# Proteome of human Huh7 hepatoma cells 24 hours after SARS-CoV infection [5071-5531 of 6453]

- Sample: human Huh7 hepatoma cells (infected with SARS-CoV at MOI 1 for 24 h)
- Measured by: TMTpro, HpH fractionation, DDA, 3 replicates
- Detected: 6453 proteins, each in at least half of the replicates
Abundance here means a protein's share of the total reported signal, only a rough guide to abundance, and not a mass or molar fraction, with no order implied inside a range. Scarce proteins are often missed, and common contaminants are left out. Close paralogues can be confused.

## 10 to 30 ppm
Gene name	Description
ACTR8	Actin-related protein 8
AGAP3	Arf-GAP with GTPase, ANK repeat and PH domain-containing protein 3
AKT1	RAC-alpha serine/threonine-protein kinase
ALG9	Alpha-1,2-mannosyltransferase ALG9
AMDHD1	Probable imidazolonepropionase
ANGPTL3	Angiopoietin-related protein 3
ANKRD54	Ankyrin repeat domain-containing protein 54
ATF2	Cyclic AMP-dependent transcription factor ATF-2
ATF7IP	Activating transcription factor 7-interacting protein 1
BACC1	BPTF-associated chromatin complex component 1
BCL10	B-cell lymphoma/leukemia 10
BUB1	Mitotic checkpoint serine/threonine-protein kinase BUB1
C2orf69	Mitochondrial protein C2orf69
CAMSAP2	Calmodulin-regulated spectrin-associated protein 2
CASC3	Protein CASC3
CAV1	Caveolin-1
CDCA2	Cell division cycle-associated protein 2
CEP41	Centrosomal protein of 41 kDa
CETN3	Centrin-3
CGNL1	Cingulin-like protein 1
CHCHD2	Coiled-coil-helix-coiled-coil-helix domain-containing protein 2
CIC	Protein capicua homolog
CLCN3	H(+)/Cl(-) exchange transporter 3
CLYBL	Citramalyl-CoA lyase, mitochondrial
CMIP	C-Maf-inducing protein
CRLF3	Cytokine receptor-like factor 3
CRYBG3	Very large A-kinase anchor protein
CTDNEP1	CTD nuclear envelope phosphatase 1
CTNNA2	Catenin alpha-2
CTTNBP2NL	CTTNBP2 N-terminal-like protein
CYP2J2	Cytochrome P450 2J2
CYP39A1	24-hydroxycholesterol 7-alpha-hydroxylase
DHX34	Probable ATP-dependent RNA helicase DHX34
DROSHA	Ribonuclease 3
DYRK1A	Dual specificity tyrosine-phosphorylation-regulated kinase 1A
EIF1AD	Probable RNA-binding protein EIF1AD
ELMO1	Engulfment and cell motility protein 1
EOGT	EGF domain-specific O-linked N-acetylglucosamine transferase
EPN2	Epsin-2
ERF	ETS domain-containing transcription factor ERF
EXOC6B	Exocyst complex component 6B
FBXL18	F-box/LRR-repeat protein 18
FBXO30	F-box only protein 30
FBXO38	F-box only protein 38
FCF1	rRNA-processing protein FCF1 homolog
FGFR3	Fibroblast growth factor receptor 3
FHIP1B	FHF complex subunit HOOK-interacting protein 1B
FITM2	Acyl-coenzyme A diphosphatase FITM2
FKRP	Ribitol 5-phosphate transferase FKRP
FMO5	Flavin-containing monooxygenase 5
FOXA2	Hepatocyte nuclear factor 3-beta
FRG1	Protein FRG1
FTCD	Formimidoyltransferase-cyclodeaminase
GALNT11	Polypeptide N-acetylgalactosaminyltransferase 11
GALNT5	Polypeptide N-acetylgalactosaminyltransferase 5
GMNN	Geminin
GOLGA8IP	Putative golgin subfamily A member 8I
GON4L	GON-4-like protein
GPX1	Glutathione peroxidase 1
GRAMD1A	Protein Aster-A
GTF2A2	Transcription initiation factor IIA subunit 2
H1-3	Histone H1.3
H2BC9	Histone H2B type 1-H
HAVCR1	Hepatitis A virus cellular receptor 1
HECTD3	E3 ubiquitin-protein ligase HECTD3
HERC1	Probable E3 ubiquitin-protein ligase HERC1
HNF1B	Hepatocyte nuclear factor 1-beta
HYCC1	Hyccin
IRS1	Insulin receptor substrate 1
ISCA2	Iron-sulfur cluster assembly 2 homolog, mitochondrial
ITFG1	T-cell immunomodulatory protein
IVNS1ABP	Influenza virus NS1A-binding protein
JADE3	Protein Jade-3
JUND	Transcription factor JunD
KAT2A	Histone acetyltransferase KAT2A
KBTBD7	Kelch repeat and BTB domain-containing protein 7
KCTD9	BTB/POZ domain-containing protein KCTD9
KYAT1	Kynurenine--oxoglutarate transaminase 1
LAMA4	Laminin subunit alpha-4
LGMN	Legumain
LMF1	Lipase maturation factor 1
LRP5	Low-density lipoprotein receptor-related protein 5
LRRC57	Leucine-rich repeat-containing protein 57
LYRM2	LYR motif-containing protein 2
MAFF	Transcription factor MafF
MAP4K3	Mitogen-activated protein kinase kinase kinase kinase 3
MAPKAP1	Target of rapamycin complex 2 subunit MAPKAP1
MARF1	Meiosis regulator and mRNA stability factor 1
MBD4	Methyl-CpG-binding domain protein 4
MCRIP2	MAPK regulated corepressor interacting protein 2
MECR	Enoyl-[acyl-carrier-protein] reductase, mitochondrial
MFSD4B	Sodium-dependent glucose transporter 1
MICALL1	MICAL-like protein 1
MICALL2	MICAL-like protein 2
MLST8	Target of rapamycin complex subunit LST8
MOB4	MOB-like protein phocein
MRM2	rRNA methyltransferase 2, mitochondrial
MYD88	Myeloid differentiation primary response protein MyD88
MYO7A	Unconventional myosin-VIIa
NAA11	N-alpha-acetyltransferase 11
NAGA	Alpha-N-acetylgalactosaminidase
NAV2	Neuron navigator 2
NCALD	Neurocalcin-delta
NDUFAF5	Arginine-hydroxylase NDUFAF5, mitochondrial
NKTR	NK-tumor recognition protein
NOMO3	BOS complex subunit NOMO3
NPR2	Atrial natriuretic peptide receptor 2
NQO2	Ribosyldihydronicotinamide dehydrogenase [quinone]
NR2C2AP	Nuclear receptor 2C2-associated protein
NT5C	5'(3')-deoxyribonucleotidase, cytosolic type
OPLAH	5-oxoprolinase
OSGEPL1	tRNA N6-adenosine threonylcarbamoyltransferase, mitochondrial
PCOLCE2	Procollagen C-endopeptidase enhancer 2
PEA15	Astrocytic phosphoprotein PEA-15
PEX12	Peroxisome assembly protein 12
PGS1	CDP-diacylglycerol--glycerol-3-phosphate 3-phosphatidyltransferase, mitochondrial
PHF8	Histone lysine demethylase PHF8
PIAS4	E3 SUMO-protein ligase PIAS4
PIP4K2B	Phosphatidylinositol 5-phosphate 4-kinase type-2 beta
PITHD1	PITH domain-containing protein 1
PLA2G7	Platelet-activating factor acetylhydrolase
POLR2L	DNA-directed RNA polymerases I, II, and III subunit RPABC5
POTEI	POTE ankyrin domain family member I
PPFIBP2	Liprin-beta-2
PPIC	Peptidyl-prolyl cis-trans isomerase C
PPP2R5C	Serine/threonine-protein phosphatase 2A 56 kDa regulatory subunit gamma isoform
Q6ZSR9	Uncharacterized protein FLJ45252
RALGPS2	Ras-specific guanine nucleotide-releasing factor RalGPS2
RFX1	MHC class II regulatory factor RFX1
RHOT1	Mitochondrial Rho GTPase 1
RIOK1	Serine/threonine-protein kinase RIO1
RPL3L	Ribosomal protein uL3-like
RUFY2	RUN and FYVE domain-containing protein 2
SCGN	Secretagogin
SELENOH	Selenoprotein H
SFXN4	Sideroflexin-4
SH3GLB2	Endophilin-B2
SIDT2	SID1 transmembrane family member 2
SIRT1	NAD-dependent protein deacetylase sirtuin-1
SIRT6	NAD-dependent protein deacylase sirtuin-6
SLC17A5	Sialin
SLC19A2	Thiamine transporter 1
SMC5	Structural maintenance of chromosomes protein 5
SNRNP27	U4/U6.U5 small nuclear ribonucleoprotein 27 kDa protein
SOAT2	Sterol O-acyltransferase 2
SP3	Transcription factor Sp3
SPG11	Spatacsin
SPPL2B	Signal peptide peptidase-like 2B
SRP19	Signal recognition particle 19 kDa protein
ST3GAL2	CMP-N-acetylneuraminate-beta-galactosamide-alpha-2,3-sialyltransferase 2
ST3GAL6	Type 2 lactosamine alpha-2,3-sialyltransferase
SYS1	Protein SYS1 homolog
TAB3	TGF-beta-activated kinase 1 and MAP3K7-binding protein 3
TAF2	Transcription initiation factor TFIID subunit 2
TAOK3	Serine/threonine-protein kinase TAO3
TBC1D25	TBC1 domain family member 25
THADA	tRNA (32-2'-O)-methyltransferase regulator THADA
TINF2	TERF1-interacting nuclear factor 2
TK1	Thymidine kinase, cytosolic
TM7SF2	Delta(14)-sterol reductase TM7SF2
TMEM160	Transmembrane protein 160
TMEM161A	Transmembrane protein 161A
TRAPPC12	Trafficking protein particle complex subunit 12
TRIM2	Tripartite motif-containing protein 2
TRMT13	tRNA:m(4)X modification enzyme TRM13 homolog
TRPT1	tRNA 2'-phosphotransferase 1
TSC2	Tuberin
TTC33	Tetratricopeptide repeat protein 33
TTL	Tubulin--tyrosine ligase
TUSC3	Dolichyl-diphosphooligosaccharide--protein glycosyltransferase subunit TUSC3
TUT1	Speckle targeted PIP5K1A-regulated poly(A) polymerase
UBE2J2	Ubiquitin-conjugating enzyme E2 J2
UBN1	Ubinuclein-1
URI1	Unconventional prefoldin RPB5 interactor 1
VARS2	Valine--tRNA ligase, mitochondrial
VMA22	Vacuolar ATPase assembly protein VMA22
WDR13	WD repeat-containing protein 13
XPO6	Exportin-6
ZBTB11	Zinc finger and BTB domain-containing protein 11
ZCCHC7	Zinc finger CCHC domain-containing protein 7
ZCCHC9	Zinc finger CCHC domain-containing protein 9
ZFP36L1	mRNA decay activator protein ZFP36L1
ZNF292	Zinc finger protein 292
ZNF622	Cytoplasmic 60S subunit biogenesis factor ZNF622
ZNF740	Zinc finger protein 740

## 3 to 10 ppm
Gene	Description
ABL1	Tyrosine-protein kinase ABL1
ACAD8	Isobutyryl-CoA dehydrogenase, mitochondrial
ACSF3	Malonate--CoA ligase ACSF3, mitochondrial
ADAM17	Disintegrin and metalloproteinase domain-containing protein 17
ADIPOR1	Adiponectin receptor protein 1
AFF1	AF4/FMR2 family member 1
AGO1	Protein argonaute-1
AIG1	Androgen-induced gene 1 protein
ALG8	Dolichyl pyrophosphate Glc1Man9GlcNAc2 alpha-1,3-glucosyltransferase
AMFR	E3 ubiquitin-protein ligase AMFR
AMIGO2	Amphoterin-induced protein 2
ANAPC16	Anaphase-promoting complex subunit 16
AP5Z1	AP-5 complex subunit zeta-1
ARFRP1	ADP-ribosylation factor-related protein 1
ARL6IP4	ADP-ribosylation factor-like protein 6-interacting protein 4
ARL6IP6	ADP-ribosylation factor-like protein 6-interacting protein 6
ATP13A3	Polyamine-transporting ATPase 13A3
ATP9A	Probable phospholipid-transporting ATPase IIA
B4GALT3	Beta-1,4-galactosyltransferase 3
BACH1	Transcription regulator protein BACH1
BAP1	Ubiquitin carboxyl-terminal hydrolase BAP1
BBX	HMG box transcription factor BBX
BHMT	Betaine--homocysteine S-methyltransferase 1
BHMT2	S-methylmethionine--homocysteine S-methyltransferase BHMT2
BOD1	Biorientation of chromosomes in cell division protein 1
BORCS5	BLOC-1-related complex subunit 5
BORCS6	BLOC-1-related complex subunit 6
C11orf68	UPF0696 protein C11orf68
C1GALT1	Glycoprotein-N-acetylgalactosamine 3-beta-galactosyltransferase 1
C1orf198	Uncharacterized protein C1orf198
CAPN2	Calpain-2 catalytic subunit
CASKIN2	Caskin-2
CASP10	Caspase-10
CASP9	Caspase-9
CASTOR2	Cytosolic arginine sensor for mTORC1 subunit 2
CCN2	CCN family member 2
CD44	CD44 antigen
CDC45	Cell division control protein 45 homolog
CDK11A	Cyclin-dependent kinase 11A
CEBPG	CCAAT/enhancer-binding protein gamma
CEP131	Centrosomal protein of 131 kDa
CEP76	Centrosomal protein of 76 kDa
CFB	Complement factor B
CHN2	Beta-chimaerin
CHPF	Chondroitin sulfate synthase 2
CKAP2	Cytoskeleton-associated protein 2
CLCN6	H(+)/Cl(-) exchange transporter 6
CNNM2	Metal transporter CNNM2
CNOT6	CCR4-NOT transcription complex subunit 6
CNOT8	CCR4-NOT transcription complex subunit 8
CNST	Consortin
COA1	Cytochrome c oxidase assembly factor 1 homolog
CPNE2	Copine-2
CUSTOS	Protein CUSTOS
CUTC	Copper homeostasis protein cutC homolog
CYP4F12	Cytochrome P450 4F12
CYTH1	Cytohesin-1
DCUN1D3	DCN1-like protein 3
DERL2	Derlin-2
DHX40	Probable ATP-dependent RNA helicase DHX40
DMXL2	DmX-like protein 2
DNAJB2	DnaJ homolog subfamily B member 2
DOCK1	Dedicator of cytokinesis protein 1
DOCK6	Dedicator of cytokinesis protein 6
DTD2	D-aminoacyl-tRNA deacylase 2
DYSF	Dysferlin
EEF1A2	Elongation factor 1-alpha 2
ENPP3	Ectonucleotide pyrophosphatase/phosphodiesterase family member 3
ENPP4	Bis(5'-adenosyl)-triphosphatase ENPP4
ERCC6L	DNA excision repair protein ERCC-6-like
ERN1	Serine/threonine-protein kinase/endoribonuclease IRE1
EXT2	Exostosin-2
EYA3	Protein phosphatase EYA3
F10	Coagulation factor X
FAM107B	Protein FAM107B
FBLN1	Fibulin-1
FBXO28	F-box only protein 28
FDX2	Ferredoxin-2, mitochondrial
FIGNL2	Fidgetin-like protein 2
GAS2L3	GAS2-like protein 3
GCA	Grancalcin
GIGYF1	GRB10-interacting GYF protein 1
GNAI1	Guanine nucleotide-binding protein G(i) subunit alpha-1
GPATCH8	G patch domain-containing protein 8
GPHN	Gephyrin
GRB7	Growth factor receptor-bound protein 7
GREB1L	GREB1-like protein
GRK5	G protein-coupled receptor kinase 5
GSDMD	Gasdermin-D
GSPT2	Eukaryotic peptide chain release factor GTP-binding subunit ERF3B
GUF1	Translation factor GUF1, mitochondrial
HDHD2	Haloacid dehalogenase-like hydrolase domain-containing protein 2
HMGN4	High mobility group nucleosome-binding domain-containing protein 4
HNRNPA1L3	Heterogeneous nuclear ribonucleoprotein A1-like 3
HSP90AB4P	Putative heat shock protein HSP 90-beta 4
ICAM2	Intercellular adhesion molecule 2
INO80E	INO80 complex subunit E
KATNA1	Katanin p60 ATPase-containing subunit A1
KBTBD2	Kelch repeat and BTB domain-containing protein 2
KIF18A	Kinesin-like protein KIF18A
KIF20B	Kinesin-like protein KIF20B
KIFAP3	Kinesin-associated protein 3
KIFC3	Kinesin-like protein KIFC3
KSR1	Kinase suppressor of Ras 1
L3MBTL2	Lethal(3)malignant brain tumor-like protein 2
LCOR	Ligand-dependent corepressor
LGALS1	Galectin-1
LGALSL	Galectin-related protein
LLGL2	LLGL scribble cell polarity complex component 2
LLPH	Protein LLP homolog
MAN2B2	Epididymis-specific alpha-mannosidase
MARVELD2	MARVEL domain-containing protein 2
MASP1	Mannan-binding lectin serine protease 1
MAX	Protein max
MBD1	Methyl-CpG-binding domain protein 1
MDP1	Magnesium-dependent phosphatase 1
MED25	Mediator of RNA polymerase II transcription subunit 25
MEF2D	Myocyte-specific enhancer factor 2D
METTL9	Protein-L-histidine N-pros-methyltransferase
MGAT5	Alpha-1,6-mannosylglycoprotein 6-beta-N-acetylglucosaminyltransferase A
MIB1	E3 ubiquitin-protein ligase MIB1
MMGT1	ER membrane protein complex subunit 5
MPDU1	Mannose-P-dolichol utilization defect 1 protein
MRPL34	Large ribosomal subunit protein bL34m
MRPS18C	Small ribosomal subunit protein bS18m
MRTFB	Myocardin-related transcription factor B
MTFMT	Methionyl-tRNA formyltransferase, mitochondrial
MTRES1	Mitochondrial transcription rescue factor 1
MYO1F	Unconventional myosin-If
NAA40	N-alpha-acetyltransferase 40
NAB2	NGFI-A-binding protein 2
NAGS	N-acetylglutamate synthase, mitochondrial
NDUFS6	NADH dehydrogenase [ubiquinone] iron-sulfur protein 6, mitochondrial
NGEF	Ephexin-1
NISCH	Nischarin
NKIRAS2	NF-kappa-B inhibitor-interacting Ras-like protein 2
NOP10	H/ACA ribonucleoprotein complex subunit 3
NTHL1	Endonuclease III-like protein 1
NUDT2	Bis(5'-nucleosyl)-tetraphosphatase [asymmetrical]
OSBPL10	Oxysterol-binding protein-related protein 10
OTUD6B	Deubiquitinase OTUD6B
P3H2	Prolyl 3-hydroxylase 2
PAAF1	Proteasomal ATPase-associated factor 1
PARG	Poly(ADP-ribose) glycohydrolase
PCDHB2	Protocadherin beta-2
PCIF1	mRNA (2'-O-methyladenosine-N(6)-)-methyltransferase
PEX10	Peroxisome biogenesis factor 10
PHF10	PHD finger protein 10
PIBF1	Progesterone-induced-blocking factor 1
PICK1	PRKCA-binding protein
PIP4K2A	Phosphatidylinositol 5-phosphate 4-kinase type-2 alpha
PIP4P1	Type 1 phosphatidylinositol 4,5-bisphosphate 4-phosphatase
PKD2	Polycystin-2
PKMYT1	Membrane-associated tyrosine- and threonine-specific cdc2-inhibitory kinase
PLEKHF2	Pleckstrin homology domain-containing family F member 2
PLGRKT	Plasminogen receptor (KT)
PMM1	Phosphomannomutase 1
POMGNT1	Protein O-linked-mannose beta-1,2-N-acetylglucosaminyltransferase 1
PPIG	Peptidyl-prolyl cis-trans isomerase G
PPL	Periplakin
PPM1L	Protein phosphatase 1L
PPP1CB	Serine/threonine-protein phosphatase PP1-beta catalytic subunit
PPP1R11	E3 ubiquitin-protein ligase PPP1R11
PPP1R12C	Protein phosphatase 1 regulatory subunit 12C
PPP1R14B	Protein phosphatase 1 regulatory subunit 14B
PPP2R5E	Serine/threonine-protein phosphatase 2A 56 kDa regulatory subunit epsilon isoform
PRKAB1	5'-AMP-activated protein kinase subunit beta-1
PROC	Vitamin K-dependent protein C
PRR12	Proline-rich protein 12
PRTFDC1	Phosphoribosyltransferase domain-containing protein 1
PRUNE1	Exopolyphosphatase PRUNE1
PTPN6	Tyrosine-protein phosphatase non-receptor type 6
PUS3	tRNA pseudouridine(38/39) synthase
R3HDM1	R3H domain-containing protein 1
RAB12	Ras-related protein Rab-12
RAB3B	Ras-related protein Rab-3B
RABEP2	Rab GTPase-binding effector protein 2
RABEPK	Rab9 effector protein with kelch motifs
RAD9A	Cell cycle checkpoint control protein RAD9A
RASAL2	Ras GTPase-activating protein nGAP
RBMX2	RNA-binding motif protein, X-linked 2
RBPMS2	RNA-binding protein with multiple splicing 2
RGPD3	RanBP2-like and GRIP domain-containing protein 3
RGS12	Regulator of G-protein signaling 12
RIMOC1	RAB7A-interacting MON1-CCZ1 complex subunit 1
RLF	Zinc finger protein Rlf
RMDN2	Regulator of microtubule dynamics protein 2
RMI2	RecQ-mediated genome instability protein 2
RNASEH2C	Ribonuclease H2 subunit C
RNF10	E3 ubiquitin-protein ligase RNF10
RNF170	E3 ubiquitin-protein ligase RNF170
RNF181	E3 ubiquitin-protein ligase RNF181
RPIA	Ribose-5-phosphate isomerase
RWDD4	RWD domain-containing protein 4
RXRA	Retinoic acid receptor RXR-alpha
SAMD4B	Protein Smaug homolog 2
SCRN2	Secernin-2
SCYL3	Protein-associating with the carboxyl-terminal domain of ezrin
SEC16B	Protein transport protein Sec16B
SEPTIN5	Septin-5
SERINC1	Serine incorporator 1
SERPINA6	Corticosteroid-binding globulin
SESN2	Sestrin-2
SETMAR	Histone-lysine N-methyltransferase SETMAR
SGTB	Small glutamine-rich tetratricopeptide repeat-containing protein beta
SH3D19	SH3 domain-containing protein 19
SHANK2	SH3 and multiple ankyrin repeat domains protein 2
SHCBP1	SHC SH2 domain-binding protein 1
SI	Sucrase-isomaltase, intestinal
SIPA1	Signal-induced proliferation-associated protein 1
SLC20A1	Sodium-dependent phosphate transporter 1
SLC23A2	Solute carrier family 23 member 2
SLC25A22	Mitochondrial glutamate carrier 1
SLC2A13	Proton myo-inositol cotransporter
SLC30A5	Proton-coupled zinc antiporter SLC30A5
SLC30A6	Zinc transporter 6
SLC30A7	Zinc transporter 7
SLC35B3	Adenosine 3'-phospho 5'-phosphosulfate transporter 2
SLC39A11	Zinc transporter ZIP11
SMARCAL1	SWI/SNF-related matrix-associated actin-dependent regulator of chromatin subfamily A-like protein 1
SMIM8	Small integral membrane protein 8
SNAPIN	SNARE-associated protein Snapin
SNX24	Sorting nexin-24
SPON2	Spondin-2
STAMBP	STAM-binding protein
STARD7	StAR-related lipid transfer protein 7, mitochondrial
STAT6	Signal transducer and activator of transcription 6
STEAP2	Metalloreductase STEAP2
STK16	Serine/threonine-protein kinase 16
STRN4	Striatin-4
SUGCT	Succinyl-CoA:glutarate CoA-transferase
TADA2B	Transcriptional adapter 2-beta
TANK	TRAF family member-associated NF-kappa-B activator
TBC1D20	TBC1 domain family member 20
TBL1X	F-box-like/WD repeat-containing protein TBL1X
TERF1	Telomeric repeat-binding factor 1
TGFBR3	Transforming growth factor beta receptor type 3
THRB	Thyroid hormone receptor beta
TIGAR	Fructose-2,6-bisphosphatase TIGAR
TLN2	Talin-2
TNIK	TRAF2 and NCK-interacting protein kinase
TNS1	Tensin-1
TOM1L2	TOM1-like protein 2
TOP3B	DNA topoisomerase 3-beta-1
TPRN	Taperin
TRADD	Tumor necrosis factor receptor type 1-associated DEATH domain protein
TRAPPC14	Trafficking protein particle complex subunit 14
TRIM27	Zinc finger protein RFP
TRIM5	Tripartite motif-containing protein 5
TRMT11	tRNA (guanine(10)-N(2))-methyltransferase TRMT11
TSC22D2	TSC22 domain family protein 2
TSC22D4	TSC22 domain family protein 4
TSEN54	tRNA-splicing endonuclease subunit Sen54
TSKU	Tsukushi
TSPYL1	Testis-specific Y-encoded-like protein 1
TTK	Dual specificity protein kinase TTK
TUBGCP4	Gamma-tubulin complex component 4
UBE2C	Ubiquitin-conjugating enzyme E2 C
UGCG	Ceramide glucosyltransferase
USF2	Upstream stimulatory factor 2
USP32	Ubiquitin carboxyl-terminal hydrolase 32
USP8	Ubiquitin carboxyl-terminal hydrolase 8
UVSSA	UV-stimulated scaffold protein A
UXT	Protein UXT
VHL	von Hippel-Lindau disease tumor suppressor
VMA21	Vacuolar ATPase assembly integral membrane protein VMA21
VTI1A	Vesicle transport through interaction with t-SNAREs homolog 1A
VWA1	von Willebrand factor A domain-containing protein 1
WDR45	WD repeat domain phosphoinositide-interacting protein 4
WDR45B	WD repeat domain phosphoinositide-interacting protein 3
WRAP53	Telomerase Cajal body protein 1
XPR1	Solute carrier family 53 member 1
ZBTB5	Zinc finger and BTB domain-containing protein 5
ZNF579	Zinc finger protein 579
ZWINT	Outer kinetochore KNL1 complex subunit ZWINT
ZZZ3	ZZ-type zinc finger-containing protein 3